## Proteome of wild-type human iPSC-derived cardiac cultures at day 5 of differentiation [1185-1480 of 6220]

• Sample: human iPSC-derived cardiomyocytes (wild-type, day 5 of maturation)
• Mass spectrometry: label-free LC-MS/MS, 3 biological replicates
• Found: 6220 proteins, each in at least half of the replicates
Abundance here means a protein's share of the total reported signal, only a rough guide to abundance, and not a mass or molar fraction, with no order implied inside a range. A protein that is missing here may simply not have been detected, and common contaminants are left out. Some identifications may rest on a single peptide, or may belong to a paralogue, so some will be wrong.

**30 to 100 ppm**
Gene,Protein id,Protein
ABHD14A-ACY1,A0A1B0GW23,N-acyl-L-amino-acid amidohydrolase
ACACA,Q13085,Acetyl-CoA carboxylase 1
ADD1,E7ENY0,Alpha-adducin
ADRM1,Q16186,Proteasomal ubiquitin receptor ADRM1
AGK,A0A3B3ISZ0,"Acylglycerol kinase, mitochondrial"
AKAP12,Q02952,A-kinase anchor protein 12
AKR7A2,O43488,Aflatoxin B1 aldehyde reductase member 2
ALDH4A1,P30038,"Delta-1-pyrroline-5-carboxylate dehydrogenase, mitochondrial"
ALDOC,P09972,Fructose-bisphosphate aldolase C
ALPL,P05186,"Alkaline phosphatase, tissue-nonspecific isozyme"
ANXA4,P09525,Annexin A4
ANXA7,P20073,Annexin A7
AP3D1,O14617,AP-3 complex subunit delta-1
ARF4,P18085,ADP-ribosylation factor 4
ARFGAP1,Q8N6T3,ADP-ribosylation factor GTPase-activating protein 1
ARHGEF2,V9GYM8,Guanine nucleotide exchange factor H1
ARL1,B4DZG7,ADP-ribosylation factor-like protein 1
ASF1A,Q9Y294,Histone chaperone ASF1A
ASPH,Q12797,Aspartyl/asparaginyl beta-hydroxylase
ATP2B4,P23634,Plasma membrane calcium-transporting ATPase 4
ATP6V0D1,F5GYQ1,V-type proton ATPase subunit
ATP6V1G1,O75348,V-type proton ATPase subunit G 1
ATPAF1,H0YEW4,ATP synthase mitochondrial F1 complex assembly factor 1
B4DLN1,B4DLN1,"cDNA FLJ60124, highly similar to Mitochondrial dicarboxylate carrier"
BCAM,P50895,Basal cell adhesion molecule
BCKDHB,P21953,"2-oxoisovalerate dehydrogenase subunit beta, mitochondrial"
BLVRB,P30043,Flavin reductase (NADPH)
BMS1,Q14692,Ribosome biogenesis protein BMS1 homolog
BOLA2,Q9H3K6,BolA-like protein 2
BPNT2,Q9NX62,"Golgi-resident adenosine 3',5'-bisphosphate 3'-phosphatase"
CASK,O14936,Peripheral plasma membrane protein CASK
CBFB,A0A494C0A9,Core-binding factor subunit beta
CCDC117,Q8IWD4,Coiled-coil domain-containing protein 117
CDC42BPB,Q9Y5S2,Serine/threonine-protein kinase MRCK beta
CDK1,P06493,Cyclin-dependent kinase 1
CDKAL1,Q5VV42,Threonylcarbamoyladenosine tRNA methylthiotransferase
CDKN2AIPNL,Q96HQ2,CDKN2AIP N-terminal-like protein
CDS2,O95674,Phosphatidate cytidylyltransferase 2
CDYL,Q9Y232,Chromodomain Y-like protein
CELF1,G5EA30,"CUG triplet repeat, RNA binding protein 1, isoform CRA_c"
CEP76,K7EII2,Centrosomal protein of 76 kDa
CERT1,A0A2R8Y7C5,Ceramide transfer protein
CFDP1,Q9UEE9,Craniofacial development protein 1
CLASP1,Q7Z460,CLIP-associating protein 1
CLPP,Q16740,"ATP-dependent Clp protease proteolytic subunit, mitochondrial"
CNOT10,H7C1X9,CCR4-NOT transcription complex subunit 10
COMT,P21964,Catechol O-methyltransferase
COPE,O14579,Coatomer subunit epsilon
COPS4,Q9BT78,COP9 signalosome complex subunit 4
CORO1B,Q9BR76,Coronin-1B
CPS1,P31327,"Carbamoyl-phosphate synthase [ammonia], mitochondrial"
CPSF2,Q9P2I0,Cleavage and polyadenylation specificity factor subunit 2
CPSF7,Q8N684,Cleavage and polyadenylation specificity factor subunit 7
CRELD1,Q96HD1,Protein disulfide isomerase CRELD1
CRTAP,O75718,Cartilage-associated protein
CTR9,Q6PD62,RNA polymerase-associated protein CTR9 homolog
CUL1,Q13616,Cullin-1
DDRGK1,Q96HY6,DDRGK domain-containing protein 1
DDX50,Q9BQ39,ATP-dependent RNA helicase DDX50
DEK,H0Y993,"DEK oncogene (DNA binding), isoform CRA_b"
DNMT1,A0A7I2V5F1,DNA (cytosine-5)-methyltransferase
DR1,Q01658,Protein Dr1
DSG2,Q14126,Desmoglein-2
DTYMK,P23919,Thymidylate kinase
EIF2A,Q9BY44,Eukaryotic translation initiation factor 2A
EIF2S2,P20042,Eukaryotic translation initiation factor 2 subunit 2
EPHX2,P34913,Bifunctional epoxide hydrolase 2
ERLIN2,O94905,Erlin-2
ETFA,P13804,"Electron transfer flavoprotein subunit alpha, mitochondrial"
ETFB,P38117,Electron transfer flavoprotein subunit beta
EXOC5,O00471,Exocyst complex component 5
FAAH,O00519,Fatty-acid amide hydrolase 1
FAM50A,Q14320,Protein FAM50A
FIP1L1,Q6UN15,Pre-mRNA 3'-end-processing factor FIP1
FLII,Q13045,Protein flightless-1 homolog
GABPB1,Q06547,GA-binding protein subunit beta-1
GAR1,Q9NY12,H/ACA ribonucleoprotein complex subunit 1
GGH,Q92820,Gamma-glutamyl hydrolase
GIPC1,O14908,PDZ domain-containing protein GIPC1
GJA1,P17302,Gap junction alpha-1 protein
GLB1,P16278,Beta-galactosidase
GLYR1,Q49A26,Cytokine-like nuclear factor N-PAC
GORASP2,Q9H8Y8,Golgi reassembly-stacking protein 2
GTF2F2,P13984,General transcription factor IIF subunit 2
GTF3C4,Q9UKN8,General transcription factor 3C polypeptide 4
H3-7,Q5TEC6,Histone H3-7
HDGFL3,Q9Y3E1,Hepatoma-derived growth factor-related protein 3
HEXA,P06865,Beta-hexosaminidase subunit alpha
HGS,A0A7I2V3F9,Hepatocyte growth factor-regulated tyrosine kinase substrate
HSD17B10,Q99714,3-hydroxyacyl-CoA dehydrogenase type-2
HSD17B12,Q53GQ0,Very-long-chain 3-oxoacyl-CoA reductase
HSP90AB3P,Q58FF7,Putative heat shock protein HSP 90-beta-3
HSPA14,Q0VDF9,Heat shock 70 kDa protein 14
HYPK,Q9NX55,Huntingtin-interacting protein K
IGF2BP2,Q9Y6M1,Insulin-like growth factor 2 mRNA-binding protein 2
ILK,A0A0A0MTH3,59 kDa serine/threonine-protein kinase
INTS3,Q68E01,Integrator complex subunit 3
ISOC2,Q96AB3,Isochorismatase domain-containing protein 2
ITGB5,P18084,Integrin beta-5
ITPA,Q9BY32,Inosine triphosphate pyrophosphatase
IVD,A0A0A0MT83,Butyryl-CoA dehydrogenase
KDM3B,Q7LBC6,Lysine-specific demethylase 3B
KIF2A,A0A6Q8PG37,Kinesin-like protein
KIFBP,A0A6Q8PH45,KIF-binding protein
KPNA1,P52294,Importin subunit alpha-5
KRI1,A0A494C108,Protein KRI1 homolog
LAS1L,Q9Y4W2,Ribosomal biogenesis protein LAS1L
LCMT1,Q9UIC8,Leucine carboxyl methyltransferase 1
LETM1,O95202,Mitochondrial proton/calcium exchanger protein
LGMN,Q99538,Legumain
LHPP,Q9H008,Phospholysine phosphohistidine inorganic pyrophosphate phosphatase
LIG1,F5GZ28,DNA ligase
LIN28B,A0A1B0GVD3,Protein lin-28 homolog B
LOC127814297,U3KPZ7,RNA-binding protein 27
LRRC40,Q9H9A6,Leucine-rich repeat-containing protein 40
LSM8,F2Z2Y6,U6 snRNA-associated Sm-like protein LSm8
LUC7L2,A0A0A6YYJ8,Putative RNA-binding protein Luc7-like 2
MAGED2,Q5H909,Melanoma-associated antigen D2
MAP2K6,P52564,Dual specificity mitogen-activated protein kinase kinase 6
MEPCE,Q7L2J0,7SK snRNA methylphosphate capping enzyme
MINPP1,Q9UNW1,Multiple inositol polyphosphate phosphatase 1
MLEC,Q14165,Malectin
MLF2,Q15773,Myeloid leukemia factor 2
MLYCD,O95822,"Malonyl-CoA decarboxylase, mitochondrial"
MORF4L1,H0YMJ0,Mortality factor 4-like protein 1
MPI,P34949,Mannose-6-phosphate isomerase
MRC2,Q9UBG0,C-type mannose receptor 2
MRFAP1,Q9Y605,MORF4 family-associated protein 1
MRPL3,P09001,Large ribosomal subunit protein uL3m
MRPL37,Q9BZE1,Large ribosomal subunit protein mL37
MRPL9,Q9BYD2,Large ribosomal subunit protein bL9m
MTA2,O94776,Metastasis-associated protein MTA2
MTA3,E7EQY4,Metastasis-associated protein MTA3
MTHFS,A0A0U1RQM3,5-formyltetrahydrofolate cyclo-ligase
MTPN,P58546,Myotrophin
MYH6,P13533,Myosin-6
MYO1B,E9PDF6,Unconventional myosin-Ib
MYO1C,O00159,Unconventional myosin-Ic
MYOF,Q9NZM1,Myoferlin
NAGK,Q9UJ70,N-acetyl-D-glucosamine kinase
NCBP1,Q09161,Nuclear cap-binding protein subunit 1
NDUFA3,O95167,NADH dehydrogenase [ubiquinone] 1 alpha subcomplex subunit 3
NDUFA5,Q16718,NADH dehydrogenase [ubiquinone] 1 alpha subcomplex subunit 5
NDUFA9,Q16795,"NADH dehydrogenase [ubiquinone] 1 alpha subcomplex subunit 9, mitochondrial"
NDUFB10,H3BV16,Complex I-PDSW
NDUFS2,O75306,"NADH dehydrogenase [ubiquinone] iron-sulfur protein 2, mitochondrial"
NDUFV3,P56181,"NADH dehydrogenase [ubiquinone] flavoprotein 3, mitochondrial"
NHERF1,O14745,Na(+)/H(+) exchange regulatory cofactor NHE-RF1
NIT1,Q86X76,Deaminated glutathione amidase
NIT2,Q9NQR4,Omega-amidase NIT2
NOL11,Q9H8H0,Nucleolar protein 11
NOL9,Q5SY16,Polynucleotide 5'-hydroxyl-kinase NOL9
NOP56,O00567,Nucleolar protein 56
NPLOC4,Q8TAT6,Nuclear protein localization protein 4 homolog
NRF1,Q16656,Nuclear respiratory factor 1
NT5DC1,Q5TFE4,5'-nucleotidase domain-containing protein 1
NUBP1,P53384,Cytosolic Fe-S cluster assembly factor NUBP1
NUP153,P49790,Nuclear pore complex protein Nup153
NUP210,Q8TEM1,Nuclear pore membrane glycoprotein 210
NUP35,Q8NFH5,Nucleoporin NUP35
NUP88,Q99567,Nuclear pore complex protein Nup88
NXF1,Q9UBU9,Nuclear RNA export factor 1
OGA,O60502,Protein O-GlcNAcase
OPA1,O60313,"Dynamin-like GTPase OPA1, mitochondrial"
OTUB1,J3KR44,Ubiquitin thioesterase
OTUD4,Q01804,OTU domain-containing protein 4
OTX2,G3V3P9,Homeobox protein OTX2
OVCA2,Q8WZ82,Esterase OVCA2
PACSIN2,Q9UNF0,Protein kinase C and casein kinase substrate in neurons protein 2
PAK1IP1,Q9NWT1,p21-activated protein kinase-interacting protein 1
PARD6B,Q9BYG5,Partitioning defective 6 homolog beta
PCYOX1,Q9UHG3,Prenylcysteine oxidase 1
PCYT1A,P49585,Choline-phosphate cytidylyltransferase A
PDCD4,Q53EL6,Programmed cell death protein 4
PDK1,Q15118,"[Pyruvate dehydrogenase (acetyl-transferring)] kinase isozyme 1, mitochondrial"
PDS5B,Q9NTI5,Sister chromatid cohesion protein PDS5 homolog B
PELO,Q9BRX2,Protein pelota homolog
PFKL,P17858,"ATP-dependent 6-phosphofructokinase, liver type"
PGM1,P36871,Phosphoglucomutase-1
PGM2,Q96G03,Phosphopentomutase
PHLDB2,Q86SQ0,Pleckstrin homology-like domain family B member 2
PIN1,Q13526,Peptidyl-prolyl cis-trans isomerase NIMA-interacting 1
PITHD1,Q9GZP4,PITH domain-containing protein 1
PITRM1,A0A7I2V5H2,Pitrilysin metalloproteinase 1
PKD1L2,Q7Z442,Polycystin-1-like protein 2
PLAA,Q9Y263,Phospholipase A-2-activating protein
PLCD1,P51178,"1-phosphatidylinositol 4,5-bisphosphate phosphodiesterase delta-1"
PLCG1,P19174,"1-phosphatidylinositol 4,5-bisphosphate phosphodiesterase gamma-1"
PLRG1,O43660,Pleiotropic regulator 1
PNPT1,Q8TCS8,"Polyribonucleotide nucleotidyltransferase 1, mitochondrial"
POGZ,Q7Z3K3,Pogo transposable element with ZNF domain
POLD2,P49005,DNA polymerase delta subunit 2
POLR2G,P62487,DNA-directed RNA polymerase II subunit RPB7
PON2,A0A0J9YXF2,Paraoxonase
POR,P16435,NADPH--cytochrome P450 reductase
PPAT,Q06203,Amidophosphoribosyltransferase
PPFIBP1,Q86W92,Liprin-beta-1
PPID,Q08752,Peptidyl-prolyl cis-trans isomerase D
PPP1R12A,O14974,Protein phosphatase 1 regulatory subunit 12A
PPP6R2,O75170,Serine/threonine-protein phosphatase 6 regulatory subunit 2
PPP6R3,H7BXH2,Serine/threonine-protein phosphatase 6 regulatory subunit 3
PREP,P48147,Prolyl endopeptidase
PRKCI,P41743,Protein kinase C iota type
PRP4K,Q13523,Serine/threonine-protein kinase PRP4 homolog
PRXL2A,Q9BRX8,Peroxiredoxin-like 2A
PSMB3,P49720,Proteasome subunit beta type-3
PSMD3,O43242,26S proteasome non-ATPase regulatory subunit 3
PSMG2,K7ENR6,Proteasome assembly chaperone 2
PUM3,Q15397,Pumilio homolog 3
PYGM,P11217,"Glycogen phosphorylase, muscle form"
PYM1,Q9BRP8,Partner of Y14 and mago
RAB14,P61106,Ras-related protein Rab-14
RAB1A,P62820,Ras-related protein Rab-1A
RAB2A,P61019,Ras-related protein Rab-2A
RAB3B,P20337,Ras-related protein Rab-3B
RAB5C,P51148,Ras-related protein Rab-5C
RBBP5,Q15291,Retinoblastoma-binding protein 5
RCOR1,Q9UKL0,REST corepressor 1
RCOR3,Q9P2K3,REST corepressor 3
RFC4,P35249,Replication factor C subunit 4
RIMOC1,A6NDU8,RAB7A-interacting MON1-CCZ1 complex subunit 1
RNF41,Q9H4P4,E3 ubiquitin-protein ligase NRDP1
RNF7,Q9UBF6,RING-box protein 2
RNH1,P13489,Ribonuclease inhibitor
RPL27,P61353,Large ribosomal subunit protein eL27
RPL38,J3KT73,60S ribosomal protein L38
RPL6,Q02878,Large ribosomal subunit protein eL6
RPLP1,P05386,Large ribosomal subunit protein P1
RPS16,M0R210,40S ribosomal protein S16
RPS26,P62854,Small ribosomal subunit protein eS26
SACM1L,A0A5F9ZHN7,Phosphatidylinositol-3-phosphatase SAC1
SALL4,Q9UJQ4,Sal-like protein 4
SCAF4,O95104,SR-related and CTD-associated factor 4
SCCPDH,Q8NBX0,Saccharopine dehydrogenase-like oxidoreductase
SCD,O00767,Stearoyl-CoA desaturase
SDF2,Q99470,Stromal cell-derived factor 2
SDF2L1,Q9HCN8,Stromal cell-derived factor 2-like protein 1
SEC23A,F5H365,Protein transport protein SEC23
SEC61A1,B4DR61,Protein transport protein Sec61 subunit alpha isoform 1
SELENOF,A0A087X1G7,Selenoprotein F
SETX,Q7Z333,Probable helicase senataxin
SH3GLB1,Q9Y371,Endophilin-B1
SMC4,Q9NTJ3,Structural maintenance of chromosomes protein 4
SNCA,P37840,Alpha-synuclein
SNRNP40,Q96DI7,U5 small nuclear ribonucleoprotein 40 kDa protein
SNRPA1,P09661,U2 small nuclear ribonucleoprotein A'
SNU13,A0A3B3IUA2,Ribonucloprotein
SNX12,A0A087X0R6,Sorting nexin-12
SNX5,Q9Y5X3,Sorting nexin-5
SPART,Q8N0X7,Spartin
SREK1,A0A087WY03,Splicing regulatory glutamine/lysine-rich protein 1
SRI,P30626,Sorcin
SRP9,P49458,Signal recognition particle 9 kDa protein
SSR4,P51571,Translocon-associated protein subunit delta
STAT1,P42224,Signal transducer and activator of transcription 1-alpha/beta
STAU1,O95793,Double-stranded RNA-binding protein Staufen homolog 1
STK19,B7ZLI8,Serine/threonine kinase 19
STRN,O43815,Striatin
SUN2,Q9UH99,SUN domain-containing protein 2
TBC1D15,Q8TC07,TBC1 domain family member 15
TBCA,O75347,Tubulin-specific chaperone A
TBCE,A0A2R8Y5Q8,Tubulin-folding cofactor E
TBL3,Q12788,Transducin beta-like protein 3
THYN1,Q9P016,Thymocyte nuclear protein 1
TKFC,Q3LXA3,Triokinase/FMN cyclase
TM9SF3,Q5TB53,Transmembrane 9 superfamily member
TMED4,Q7Z7H5,Transmembrane emp24 domain-containing protein 4
TOMM70,O94826,Mitochondrial import receptor subunit TOM70
TOP2B,Q02880,DNA topoisomerase 2-beta
TP53I3,Q53FA7,Quinone oxidoreductase PIG3
TSEN54,A0A7P0Z413,tRNA-splicing endonuclease subunit Sen54
TST,Q16762,Thiosulfate sulfurtransferase
TUBG1,P23258,Tubulin gamma-1 chain
TXLNG,Q9NUQ3,Gamma-taxilin
UBA5,Q9GZZ9,Ubiquitin-like modifier-activating enzyme 5
UBE2H,C9JZY6,Ubiquitin-conjugating enzyme E2 H
UBE2N,P61088,Ubiquitin-conjugating enzyme E2 N
UBQLN1,Q9UMX0,Ubiquilin-1
UBR4,Q5T4S7,E3 ubiquitin-protein ligase UBR4
UCHL5,Q5LJA5,Ubiquitin carboxyl-terminal hydrolase
UFC1,Q9Y3C8,Ubiquitin-fold modifier-conjugating enzyme 1
UQCRB,P14927,Cytochrome b-c1 complex subunit 7
UQCRC2,H3BRG4,"Cytochrome b-c1 complex subunit 2, mitochondrial"
UROD,P06132,Uroporphyrinogen decarboxylase
UTP15,Q8TED0,U3 small nucleolar RNA-associated protein 15 homolog
VAT1,Q99536,Synaptic vesicle membrane protein VAT-1 homolog
VIL1,P09327,Villin-1
VTI1B,Q9UEU0,Vesicle transport through interaction with t-SNAREs homolog 1B
WDR33,Q9C0J8,pre-mRNA 3' end processing protein WDR33
WDR77,Q9BQA1,Methylosome protein WDR77
XPO5,Q9HAV4,Exportin-5
YTHDF1,Q9BYJ9,YTH domain-containing family protein 1
YWHAH,Q04917,14-3-3 protein eta
ZC3HAV1,Q7Z2W4,Zinc finger CCCH-type antiviral protein 1
ZCCHC8,Q6NZY4,Zinc finger CCHC domain-containing protein 8
ZFPL1,E9PNY1,Zinc finger protein-like 1